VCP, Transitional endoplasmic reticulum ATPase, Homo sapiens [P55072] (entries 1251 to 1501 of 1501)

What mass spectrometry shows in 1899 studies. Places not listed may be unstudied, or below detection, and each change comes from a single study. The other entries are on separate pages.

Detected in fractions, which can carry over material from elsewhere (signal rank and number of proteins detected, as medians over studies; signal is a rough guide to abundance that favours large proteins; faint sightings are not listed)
placenta, extracellular matrix; #180 of 1100 (1 study)
16HBE14o- cells, microvesicles; #330 of 3800 (1 study)
keratinocytes, integrin adhesion complexes; #200 of 1500 (1 study)
HF-TERT fibroblasts, cell surface (Homo sapiens with human cytomegalovirus); #220 of 1700 (1 study)
HCT116 cells, mitochondria; #280 of 2700 (1 study)
MRC-5 cells, extracellular vesicles; #160 of 830 (1 study)
pancreatic cancer cells, culture medium; #200 of 1300 (1 study)
vascular smooth muscle cells, extracellular matrix; #120 of 480 (1 study)
spinal cord, insoluble fraction; #140 of 690 (1 study)
stomach, ultrafiltrate below 10 kDa; #220 of 1700 (1 study)
cerebrospinal fluid, extracellular vesicles; #120 of 470 (1 study)
C91/PL cells, virions (Homo sapiens with Human T-lymphotropic virus 1); #250 of 2100 (1 study)
pancreatic cancer stem cells, culture medium; #210 of 1400 (1 study)
LN-18 cells, culture medium; #130 of 510 (1 study)
stem cells from human exfoliated deciduous teeth, culture medium; #260 of 2100 (1 study)
SH-SY5Y cells, plasma membrane; #380 of 4600 (1 study)
HEK293F cells, cytosol; #310 of 2900 (1 study)
HepaRG cells, culture medium; #150 of 640 (1 study)
trophectoderm stem cells, cell surface; #180 of 1000 (1 study)
KBM-7 cells, chromatin; #340 of 3200 (1 study)
amniotic fluid, extracellular vesicles; #380 of 4100 (2 studies, 160 to 590)
HEK293 cells, chromatin; #400 of 4500 (1 study)
NLF cells, plasma membrane; #390 of 4300 (1 study)
K562 cells, SMA-resistant membranes; #160 of 710 (1 study)
HUVEC, culture medium; #330 of 3100 (1 study)
HAP1 cells, mitochondria; #310 of 2700 (1 study)
SK-N-BE(2)-C cells, plasma membrane; #420 of 4900 (1 study)
L363 cells, cell surface; #320 of 3000 (1 study)
adipocytes, mitochondria; #270 of 2000 (1 study)
BEAS-2B cells, nucleus; #360 of 3600 (1 study)
MCF10A cells, extracellular vesicles; #240 of 1500 (2 studies, 200 to 270)
saliva, extracellular vesicles; #210 of 1100 (1 study)
bone marrow mesenchymal stromal cells, culture medium; #200 of 1100 (2 studies, 73 to 340)
carotid atherosclerotic plaque, extracellular vesicles; #190 of 980 (2 studies, 120 to 260)
skin, soluble ECM extract; #160 of 700 (1 study)
HEK293 cells, extracellular vesicles; #180 of 770 (1 study)
MRC-5 cells, membranes; #270 of 1800 (2 studies, 75 to 470)
rhabdomyosarcoma cells, membranes; #430 of 4500 (1 study)
wound fluid, peptide fraction (<30 kDa filtrate); #190 of 840 (1 study)
placental mesenchymal stromal cells, extracellular vesicles; #190 of 880 (1 study)
SK-N-AS cells, plasma membrane; #430 of 4400 (1 study)
SH-SY5Y cells, extracellular neuromelanin-like granules; #290 of 1900 (1 study)
IMR-90 cells, insoluble fraction; #570 of 7300 (1 study)
skin, amyloid fibril extract; #290 of 1900 (1 study)
A549 cells, late endosomes (Homo sapiens with Influenza A virus); #570 of 7200 (1 study)
Caco-2 cells, extracellular vesicles; #280 of 1700 (1 study)
HEK293T cells, mitochondria; #360 of 2800 (2 studies, 340 to 380)
fibroblasts, culture medium; #210 of 970 (2 studies, 54 to 370)
HEK293 cells, exported nanoparticle-condensate complexes; #340 of 2500 (1 study)
IMR-5 cells, plasma membrane; #460 of 4500 (1 study)
cingulate gyrus, sarkosyl-insoluble fraction; #230 of 1100 (1 study)
leukocyte- and platelet-rich fibrin, culture medium; #210 of 900 (1 study)
BLaER1 cells, chromatin; #480 of 4800 (1 study)
N/TERT keratinocytes, cell surface; #370 of 2800 (1 study)
HEK293T cells, lysosomes; #370 of 2700 (1 study)
SU-DHL-5 cells, chromatin; #420 of 3400 (1 study)
U2OS cells, chromatin; #430 of 3600 (2 studies, 160 to 690)
frontal cortex, sarkosyl-insoluble fraction; #270 of 1400 (2 studies, 74 to 460)
kidney tubulointerstitium, cellular fraction; #320 of 2000 (1 study)
A549 cells, early endosomes (Homo sapiens with Influenza A virus); #620 of 7400 (1 study)
colorectal cancer organoids, culture medium; #450 of 3700 (1 study)
HL-60 cells, nucleus; #290 of 1600 (2 studies, 35 to 550)
HUVEC, extracellular matrix deposit; #300 of 1700 (1 study)
786-O cells, extracellular vesicles; #200 of 690 (1 study)
brain white matter, myelin; #520 of 4600 (1 study)
liver, low-speed pellet; #470 of 3600 (1 study)
HEK293F cells, nucleus; #570 of 5100 (1 study)
NCCIT cells, membranes; #480 of 3400 (1 study)
lung adenocarcinoma cell lines, membranes; #390 of 2200 (1 study)
BV-173 cells, cell surface; #420 of 2500 (1 study)
engineered vascular tissue, ECM-enriched extract (guanidine); #740 of 7800 (1 study)
MIA PaCa-2 cells, soluble fraction; #380 of 2000 (1 study)
EBV B lymphoblastoid cells, cell surface; #440 of 2700 (1 study)
SUP-B15 cells, cell surface; #410 of 2300 (1 study)
RPE1 cells, DNA-protein cross-links; #400 of 2200 (1 study)
ARPE-19 cells, extracellular vesicles; #360 of 1700 (1 study)
brain, extracellular matrix; #300 of 1200 (1 study)
Huh7 cells, polysomes; #290 of 1100 (1 study)
lung, extracellular vesicles; #370 of 1800 (1 study)
REH cells, nucleus; #320 of 1400 (1 study)
ascites, extracellular vesicles; #360 of 1600 (2 studies, 290 to 430)
THP-1 macrophages, lipid droplets; #350 of 1600 (1 study)
urine, extracellular vesicles; #330 of 1300 (2 studies, 250 to 400)
middle frontal gyrus, membranes; #370 of 1700 (1 study)
A549 cells, nucleus; #360 of 1500 (1 study)
HEK293 cells, polysome fractions 9-10; #510 of 2900 (1 study)
REH cells, cell surface; #460 of 2300 (1 study)
RPE-1 cells, cell-derived extracellular matrix; #340 of 1200 (1 study)
AMO-1 cells, cell surface; #570 of 3300 (3 studies, 410 to 960)
myoblasts, membranes; #550 of 3000 (1 study)
TOM-1 cells, cell surface; #490 of 2300 (1 study)
BEL-1 cells, cell surface; #490 of 2300 (1 study)
aorta, heparin cation exchange peak; #440 of 1900 (1 study)
Huh7 cells, nucleus; #670 of 4200 (1 study)
RPMI 8226 cells, cell surface; #560 of 2900 (2 studies, 470 to 650)
K562 cells, mitochondria insoluble fraction; #550 of 2700 (1 study)
SEM cells, cell surface; #520 of 2400 (1 study)
SH-SY5Y cells, cell surface; #520 of 2300 (1 study)
liver, RIPA-soluble fraction; #520 of 2200 (1 study)
HEK293F cells, sucrose cushion pellet; #540 of 2000 (1 study)
PNT2 cells, membranes; #660 of 3000 (1 study)
KOPN-8 cells, cell surface; #590 of 2100 (1 study)
fetal cortex cerebroids, insoluble extracellular matrix fraction; #670 of 2500 (1 study)
HEK293 cells, polysome fractions 11-20; #650 of 2300 (1 study)
ARH-77 cells, cell surface; #680 of 2500 (1 study)
ARPE-19 cells, late endosomes; #680 of 2400 (1 study)
iPSC-derived cardiac fibroblast matrix, decellularized extracellular matrix; #1100 of 5700 (1 study)
RS4;11 cells, cell surface; #750 of 2600 (1 study)

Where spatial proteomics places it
cytosol; U2OS cells, HFFF2 cells, SGBS preadipocytes, HaCaT cells, A549 cells
cytoplasm; MRC-5 cells, fibroblasts

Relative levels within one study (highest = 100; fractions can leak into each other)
HBMEC/ciB cells plasma membrane 100, HBMEC/ciB cells crude membranes 92, hCMEC/D3 cells crude membranes 59, hCMEC/D3 cells plasma membrane 36
BT-549 cells 100, HCC70 cells 91, HCC1187 cells 75, HCC1937 cells 70, down to HCC1569 cells 50
ECRF24 cells 100, A-498 cells 97, Caki-2 cells 58, ACHN cells 55, down to Caki-1 cells 49
stratum corneum 100, epidermis 68, subcutis 50, dermis 39
NB4 cells 100, SD-1 cells 59, KG-1a cells 55, OCI-AML2 cells 53, down to SET-2 cells 33
A375 cells 100, SH-4 cells 77, RPMI-7951 cells 71, SK-MEL-1 cells 58, down to SK-MEL-3 cells 49
MDA-MB-453 cells extracellular vesicles 100, MDA-MB-231 cells extracellular vesicles 68, ZR-75 cells extracellular vesicles 38, MCF7 cells extracellular vesicles 30
COR-L24 cells 100, KYSE-270 cells 72, SU.86.86 cells 66, TT cells 37
SK-BR-3 cells membranes 100, PNT2 cells membranes 35, Caco-2 cells membranes 18
NUGC cells 100, HFE cells 80, MKN cells 49
fractions of trophectoderm stem cells: whole 100, extracellular vesicles 61, nanovesicles 20
U2OS cells 100, RPE1 cells 74, HEK293T cells 50, HCT116 cells 37
PLC/PRF/5 cells 100, Huh7 cells 65, SNU-387 cells 58, HuH-6 cells 47, down to HLE cells 21
MCF7 cells 100, Jurkat cells 88, BLM cells 84, K562 cells 81, down to SK-MEL-147 cells 42
MM.1S cells extracellular vesicles 100, U266 cells extracellular vesicles 35, H929 cells extracellular vesicles 21
SW1990 cells 100, HPAC cells 86, AsPC-1 cells 85, PANC-1 cells 68, down to MIA PaCa-2 cells 40
PLC/PRF/5 cells 100, Huh7 cells 65, SNU-387 cells 59, Huh-6 cells 47, down to HLE cells 21
NCI-H23 cells culture medium 100, NCI-H1437 cells culture medium 41, NCI-H1975 cells culture medium 39
fractions of blood plasma: extracellular vesicles 100
SK-OV-3 cells 100, NIH:OVCAR-3 cells 73, IGROV1 cells 62, ES-2 cells 61, down to CaOV3 cells 33
red blood cells 100, reticulocytes 52, bone marrow reticulocytes 45
fractions of neural stem cells: cytosol 100, whole 89, nucleus 34
fractions of DiFi cells: extracellular vesicles 100, heavy extracellular vesicles 7
fractions of HEK293T cells: REEP5-positive ER membrane vesicles 100, microsomes 41, whole 39
fractions of HEK293T cells: SEC61b-positive ER membrane vesicles 100, microsomes 37, whole 31
fractions of aorta: anion exchange early peak 100, anion exchange late peak 44, whole extract 13
fractions of aorta: anion exchange late peak 100, whole extract 49, heparin cation exchange peak 13
fractions of MDA-MB-231 cells: large extracellular vesicles 100, blebbisomes 60, motile vesicles 51, small extracellular vesicles 43

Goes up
human 22Rv1 prostate cancer cells | PeS-9 (4 µM, 48 h) vs DMSO vehicle | 1.6x (n=3)
chromatin fraction of human BLaER1 cells | 24 h after induction vs uninduced, both DMSO vehicle | 1.5x (n=3)
plasma-derived extracellular vesicles from patients with visceral leishmaniasis | 1 month after liposomal amphotericin B treatment vs active disease before treatment | 2.3x (n=3, technical repeats)
large extracellular vesicles isolated from blood plasma of healthy adults | 7 days storage vs immediate processing, citrate tube | 6.9x (n=3)
human BT-549 breast cancer cells vs human MCF-10A breast epithelial cells | BT-549 triple-negative breast cancer cells vs non-tumorigenic MCF-10A cells | 1.8x (n=9)
human carotid artery tissue | complicated lesion vs atheromatous plaque | quantified only in Complicated lesion (n=5)
cerebrospinal fluid from human donors | 0.1% blood spike-in vs no blood | 7.8x (n=4)
cerebrospinal fluid from human donors | 1% blood spike-in vs no blood | 21x (n=4)
secreted proteins in serum-free culture supernatant of primary human dermal fibroblasts | P2 + P5 peptides vs untreated | quantified only in P2+P5 peptides (n=3)
human HCT116 colorectal cancer cells | CSC-enriched spheroids in serum-free 3D culture vs adherent parental cells in serum-containing medium | 1.7x (n=3)
urea-soluble insoluble fraction of human HEK293 cells transfected with huntingtin exon 1 constructs | Httex1 72Q-GFP vs GFP alone | 2.1x (n=3)
extracellular vesicles from human HEK-293T cells | TSPAN3 overexpression vs CD63 overexpression | 1.5x (n=3)
culture medium of differentiated human HepaRG cells | 10 µM tebufenpyrad (24 h) vs DMSO solvent control | 2.2x (n=3)
polysomes isolated from human Huh7 cells | poliovirus (4 h) vs mock | 14x (n=3)
human Huh7.5 hepatoma cells transduced with lentivirus | VCP-HA overexpression vs empty vector, mock-infected | 4.3x (n=5)
human imBMEP-A immortalized bone marrow erythroid progenitor cells | day 7 vs day 0 of differentiation | 2.7x (n=8)
day-12 induced neurons derived from human H9 embryonic stem cells | ATG12 knockout vs wild type | 1.7x (n=3)
intestinal biopsies (ileum or colon) from newly diagnosed, treatment-naive patients and healthy controls | Crohn's disease vs healthy control | 1.7x (n=67)
human iPSC-derived endothelial cells vs human induced pluripotent stem cells | iPSC-derived endothelial cells (day 21) vs undifferentiated iPSCs | 1.8x (n=3)
human Ff-I01 iPSCs differentiated into hepatocyte-like cells in 2D culture | day 4 of differentiation vs day 0 iPSCs | 1.4x (n=2)
human K562 cells with SNORD127 gene inactivated | PMA vs untreated, in SNORD127-inactivated cells | 1.6x (n=3)
human K562 cells with SNORD98 gene inactivated | PMA vs untreated, in SNORD98-inactivated cells | 1.5x (n=4)
lysosomes isolated by Lyso-IP from human K562 CRISPRi cells (total lysosomal extract) | ATP6V1E1 knockdown vs non-targeting control | 1.3x (n=3)
immortalized human KM155C25 skeletal muscle satellite cells | differentiation day 4 (96 h) vs proliferating myoblasts (day -1) | 1.4x (n=3)
fresh-frozen tumour tissue from patients with liver or bile duct cancers | hepatocellular carcinoma vs intrahepatic cholangiocarcinoma on normal liver | 2.8x (n=6)
human LNCaP cells grown in charcoal-stripped serum medium | 10 nM R1881 vs ethanol vehicle | 1.6x (n=3)
membrane proteins from human lung adenocarcinoma cell lines | CL1-5 cell line vs CL1-0 cell line | 1.5x (n=3)
human MDA-MB-231 breast cancer cells | palbociclib (7 days) vs DMSO, in serum-containing medium | 1.3x (n=2)
human MDA-MB-231 breast cancer cells | palbociclib (7 days) vs DMSO, serum-free medium for the last 24 h | 1.3x (n=3)
serum-free culture medium of human MDA-MB-231 breast cancer cells | palbociclib (7 days) vs DMSO | 1.8x (n=3)
human MDA-MB-231 breast cancer cells vs human MCF-10A breast epithelial cells | MDA-MB-231 triple-negative breast cancer cells vs non-tumorigenic MCF-10A cells | 1.5x (n=9)
human MDA-MB-435 cells | CPYPP (10 µM, 24 h) vs untreated | 1.5x (n=2)
human erythrocytes isolated from peripheral blood vs human circulating reticulocytes isolated from peripheral blood | erythrocytes vs circulating reticulocytes | 2x (n=4)
human SUM159 breast cancer cells | MZ1-resistant vs parental | 1.5x (n=4)
tissue-engineered human veins | reconditioning with whole blood vs decellularized | 2.3x (n=15)

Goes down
brain microvessels isolated from post-mortem human cortex | development group (neonates and infants) vs children and adults | 1.5x (n=10)
conditioned basal media from primary human coronary artery smooth muscle cells | wild-type anastellin (30 µM, 24 h) vs untreated | 3.7x (n=3)
conditioned basal media from primary human coronary artery smooth muscle cells | L37AY40A mutant anastellin (30 µM, 24 h) vs untreated | 4.1x (n=3)
cortical neurons differentiated from human induced pluripotent stem cells vs neural progenitor cells differentiated from human induced pluripotent stem cells | neurons vs neural progenitor cells | 1.6x (n=6)
human neocortex-derived neuroepithelial stem cell cultures | 90 days of differentiation vs undifferentiated stem cells | 1.8x (n=3)
microdissected parenchymal regions of pancreas from pancreatic ductal adenocarcinoma patients | neoplastic parenchyma vs histologically healthy acinar parenchyma | 1.9x (n=9)
culture medium of human HaCaT keratinocytes | V8 protease (24 h) vs vehicle control | 1.5x (n=5)
human hiPSC-derived Ngn2-induced neurons vs human hiPSCs | Ngn2-induced neurons (18 days) vs hiPSCs | 1.8x (n=2)
H9 human embryonic stem cells differentiating into induced neurons by NGN2 induction | day 4 vs day 0 of neuronal differentiation | 1.3x (n=2)
H9 human embryonic stem cells differentiating into induced neurons by NGN2 induction | day 6 vs day 0 of neuronal differentiation | 1.3x (n=2)
human K029A melanoma cells | chronic BRAF-inhibitor resistant vs parental, both DMSO-treated | 1.5x (n=3)
RNA-crosslinked protein interphase (OOPS) from human KU812 cells | RUNX1 depletion vs control | 1.4x (n=3)
conditioned medium of immortalized Duchenne muscular dystrophy human myotubes | TGFb1 (20 ng/ml, 5 h) vs untreated, both with SETDB1 knockdown | 1.6x (n=3)
hemoglobin-depleted erythrocyte ghosts from human donor blood | blood frozen at -80 °C for 21 days vs fresh, ghosts | 29x (n=3)
erythrocyte membrane vesicles extruded from ghosts of human donor erythrocytes | blood frozen at -80 °C for 21 days vs fresh, extruded vesicles | 25x (n=3)
human ReNcell neural stem cells differentiated into neurons | day 18 vs day 0 of neuronal induction, 3D culture | 1.4x (n=2)
formalin-fixed paraffin-embedded soft tissue sarcoma tumours from patients | leiomyosarcoma vs undifferentiated pleomorphic sarcoma | 1.7x (n=10)
culture supernatant of human THP-1 cells | TNF plus cycloheximide (24 h) vs before treatment | 1.7x (n=4)
extracellular vesicles from human U266 multiple myeloma cells vs extracellular vesicles from human MM.1s multiple myeloma cells | U266 EVs vs MM.1s EVs | 2.9x (n=3)

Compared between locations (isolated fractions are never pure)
Homo sapiens extracellular vesicles | adipocyte-fraction EVs vs stromal vascular fraction EVs | 2x lower (n=11)
guanidine-HCl extracts of thoracic aortic aneurysm tissue from patients | anion exchange late peak vs protein extract | 2.1x higher (n=4)
guanidine-HCl extracts of thoracic aortic aneurysm tissue from patients | anion exchange early peak vs protein extract | 6.8x higher (n=3)
guanidine-HCl extracts of thoracic aortic aneurysm tissue from patients | anion exchange late peak vs early peak | 2.2x lower (n=3)
guanidine-HCl extracts of thoracic aortic aneurysm tissue from patients | heparin cation exchange peak vs protein extract | 3.7x lower (n=4)
extracellular vesicles isolated by density gradient from postmortem brain tissue of individuals with Alzheimer's disease | density fraction 4 (endo-lysosomal-enriched EVs) vs fraction 1 (plasma membrane-enriched EVs) | 1.9x lower (n=8)
extracellular vesicles isolated by density gradient from postmortem brain tissue of individuals with Alzheimer's disease | density fraction 7 (mitochondria-enriched EVs) vs fraction 4 (endo-lysosomal-enriched EVs) | 1.9x lower (n=8)
extracellular vesicles isolated by density gradient from postmortem brain tissue of individuals with Alzheimer's disease | density fraction 8 vs fraction 1 | 2.4x lower (n=5)
small extracellular vesicles from human cardiac progenitor cell cultures, SEC-separated | P1 vs P2 subpopulation | 1.8x higher (n=4)
Homo sapiens CD4+ T cells | nucleus vs cytosol, resting cells | 2.6x lower (n=3)
Homo sapiens | artery vs adjacent parenchyma, non-demented control | 1.6x higher (n=4)
Homo sapiens cultured cells | nucleus vs cytoplasm in mock-infected cells | 2.4x lower (n=4)
Homo sapiens | cultured fibroblasts vs cultured keratinocytes | 3.4x lower (n=5)
conditioned medium of human DiFi colorectal cancer cells | exomeres vs extracellular vesicle pellet, 2D culture | 3.1x higher (n=3)
conditioned medium of human DiFi colorectal cancer cells | supermeres vs extracellular vesicle pellet, 3D culture | 3x lower (n=3)
conditioned medium of human DiFi colorectal cancer cells grown in a 3D hollow-fiber bioreactor | heavy EVs vs small EVs | 11x lower (n=4)
conditioned medium of human DiFi colorectal cancer cells grown in a 3D hollow-fiber bioreactor | non-vesicular fraction vs small EVs | quantified only in Small EVs (n=4)
Homo sapiens foreskin fibroblasts | nuclear vs cytoplasmic fraction, mock-infected | 1.6x lower (n=3)
Homo sapiens | tumor cell regions vs cancer-associated fibroblast regions | 1.6x higher (n=3)
Homo sapiens plasma membrane | HBMEC/ciB vs hCMEC/D3 plasma membrane | 2.7x higher (n=3)
Homo sapiens hCMEC/D3 cells | plasma membrane vs crude membrane in hCMEC/D3 cells | 1.7x lower (n=3)
Homo sapiens | HCT116 vs HCT15 cells, both with BSA vehicle | 1.6x lower (n=6)
Homo sapiens HEK293F cells | nuclear fraction vs cytoplasmic fraction | 2.5x lower (n=4)
Homo sapiens | Huh-7 Lunet hepatoma cells vs HEK293 cells | 2.1x higher (n=4)
Homo sapiens | HUVECs vs iPSCs | 1.7x higher (n=3)
Homo sapiens | hiPS cells vs HEK293 cells, both carrying inducible KRAB-dCas9 | 2.6x higher (n=3)
extracellular vesicles from conditioned medium of human Jurkat cells | 100,000 g pellet vs 10,000 g pellet | 1.6x higher (n=3)
Homo sapiens extracellular vesicles | MDA-MB-231 exosomes vs MCF7 exosomes | 2.2x higher (n=4)
Homo sapiens extracellular vesicles | MDA-MB-453 exosomes vs MCF7 exosomes | 3.3x higher (n=4)
serum-free conditioned medium of human MRC5 lung fibroblasts | extracellular vesicle fraction vs soluble factor fraction | 3.1x lower (n=5)
human neural stem cells | nucleus vs whole cell input | 2.5x lower (n=4)
human neural stem cells | nucleus vs cytosol | 2.9x lower (n=4)
Homo sapiens | red blood cells vs dermal interstitial fluid | 8.6x higher (n=5)
Homo sapiens | RKO cells vs iPSCs | 1.4x lower (n=3)
Homo sapiens cell surface | RS4;11 B-ALL cells vs EBV B lymphoblastoid cells | 2.1x lower (n=3)
human SW480 colorectal cancer cells | small extracellular vesicles vs cell lysate | 1.7x lower (n=3)
human SW480 colorectal cancer cells | small membrane-bound remnants vs cell lysate | 1.7x higher (n=3)
human SW620 colorectal cancer cells | small extracellular vesicles vs cell lysate | 2.5x lower (n=3)
Homo sapiens trophectoderm stem cells | extruded nanovesicles vs whole cell lysate | 5x lower (n=5)
Homo sapiens trophectoderm stem cells | extracellular vesicles vs whole cell lysate | 1.5x lower (n=6)

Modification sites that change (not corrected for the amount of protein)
K109 ubiquitination (diGly remnant on lysine) (P55072): human SH-SY5Y cells | CCNF knockout vs wild type | 1.5x higher (n=4)
K18 ubiquitination (diGly remnant on lysine) (P55072): human SH-SY5Y cells | CCNF knockout vs wild type | 1.5x higher (n=4)
K231 ubiquitination (diGly remnant on lysine) (P55072): human SH-SY5Y cells | CCNF knockout vs wild type | 2.2x higher (n=4)
K288 GlyGly(K) remnant of ubiquitin and ISG15 conjugation (P55072): lipid droplets isolated from oleic acid-treated, Mycobacterium tuberculosis-infected human THP-1 macrophages | ISG15 knockdown vs control | 1.9x lower (n=3)
K60 GlyGly(K) remnant of ubiquitin and ISG15 conjugation (P55072): lipid droplets isolated from oleic acid-treated, Mycobacterium tuberculosis-infected human THP-1 macrophages | ISG15 knockdown vs control | 3.3x lower (n=3)
K668 ubiquitination (GlyGly-Lys) (P55072): human A549-ACE2 cells | SARS-CoV-2 infection (24 h) vs mock | 1.7x lower (n=4)
K668 ubiquitination (diGly remnant on lysine) (P55072): human SH-SY5Y cells | CCNF knockout vs wild type | 1.6x higher (n=4)
S13 phosphorylation (P55072): human PANC-1 pancreatic carcinoma cells | vvDD-IL2 vaccinia virus infection vs mock | 2.5x higher (n=4)
S3 phosphorylation (P55072): human foreskin fibroblast HFF-1 cells | monkeypox virus infection (24 h) vs mock | quantified only in MPXV 24 h (n=5)
S3 phosphorylation (P55072): human PANC-1 pancreatic carcinoma cells | vvDD-IL2 vaccinia virus infection vs mock | 4.6x higher (n=4)
S7 phosphorylation (P55072): human foreskin fibroblast HFF-1 cells | monkeypox virus infection (24 h) vs mock | quantified only in MPXV 24 h (n=5)
S7 phosphorylation (P55072): human PANC-1 pancreatic carcinoma cells | vvDD-IL2 vaccinia virus infection vs mock | 1.8x higher (n=4)
S702 phosphorylation (P55072): human RPE1 epithelial cells | DYRK1B-SFB overexpression (doxycycline, 36 h) vs DYRK1B control line | 1.5x higher (n=2)
S702 phosphorylation (P55072): human T24 bladder cancer cells | hypoxia and glucose deprivation vs normoxia and glucose-replete | 2.9x higher (n=3)
S705 phosphorylation (P55072): human RPE-1 retinal pigment epithelial cells | DYRK1A(WT)-SFB overexpression vs parental | 5.4x higher (n=4)
S705 phosphorylation (P55072): human RPE-1 retinal pigment epithelial cells | kinase-dead DYRK1A(K188R)-SFB vs wild-type DYRK1A-SFB overexpression | 14x lower (n=4)
S770 phosphorylation (P55072): washed blood platelets from healthy adult volunteers | CRP-XL (10 µg/ml, 5 min) vs resting | 6.4x higher (n=5)
S794 phosphorylation (P55072): human RPE1 epithelial cells | DYRK1B-SFB overexpression (doxycycline, 36 h) vs DYRK1B control line | 1.6x higher (n=2)
T509 phosphorylation (P55072): human RC-K8 lymphoma cell clones | ZNF217 knockout vs wild type | 2.3x lower (n=4)